# ACAD8 acyl-CoA dehydrogenase family, member 8, Equus caballus

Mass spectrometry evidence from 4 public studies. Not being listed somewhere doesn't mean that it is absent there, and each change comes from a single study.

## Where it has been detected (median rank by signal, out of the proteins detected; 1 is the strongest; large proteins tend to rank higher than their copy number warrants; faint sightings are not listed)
* right ventricle | rank 980 of 4600 (1 study)
* left ventricle | rank 900 of 3600 (2 studies, 820 to 980)
* left atrium | rank 940 of 3100 (3 studies, 900 to 1100)
* right atrium | rank 1100 of 3900 (2 studies)
* superficial digital flexor tendon | rank 3000 of 4600 (1 study)